PF3D7_1105400 40S ribosomal protein S4 in Plasmodium falciparum

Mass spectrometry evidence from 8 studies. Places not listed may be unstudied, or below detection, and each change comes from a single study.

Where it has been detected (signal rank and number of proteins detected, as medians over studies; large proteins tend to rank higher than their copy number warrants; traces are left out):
gametocytes	no. 47 of 4300 (1 study)
cultured cells	no. 68 of 3500 (3 studies, 3 to 99)
asexual blood stage (Plasmodium falciparum with Homo sapiens)	no. 120 of 5900 (1 study)
cultured cells (Plasmodium falciparum with Homo sapiens)	no. 120 of 2500 (1 study)
stage V gametocytes	no. 330 of 2300 (1 study)

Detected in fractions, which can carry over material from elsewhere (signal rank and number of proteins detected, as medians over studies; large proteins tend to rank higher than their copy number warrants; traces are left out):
gametocytes, 45-60% sucrose fraction	no. 400 of 1700 (1 study)
gametocytes, 35-45% sucrose fraction	no. 420 of 1700 (1 study)
gametocytes, 25-35% sucrose fraction	no. 440 of 1600 (1 study)

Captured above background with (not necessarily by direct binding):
anti-GFP immunoprecipitates from soluble extracts of Plasmodium falciparum 3D7 late trophozoites and schizonts; GEXP15-HA-GFP IP vs parental strain IP: 2.1-fold (n=3)